Title: PA0900 Topoisomerase II in Pseudomonas aeruginosa

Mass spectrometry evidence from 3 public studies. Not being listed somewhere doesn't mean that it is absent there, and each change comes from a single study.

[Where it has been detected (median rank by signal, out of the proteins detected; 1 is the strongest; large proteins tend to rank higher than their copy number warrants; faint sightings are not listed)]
- intracellular in epithelial cells (Pseudomonas aeruginosa with Homo sapiens) | #1500 of 4200 (1 study)
- cultured cells (Pseudomonas aeruginosa with Pseudomonas phage phiKZ) | #1300 of 2700 (1 study)

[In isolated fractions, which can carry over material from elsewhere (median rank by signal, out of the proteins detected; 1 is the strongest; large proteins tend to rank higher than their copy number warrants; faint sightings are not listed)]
- cultured cells, soluble fraction | #360 of 2200 (1 study)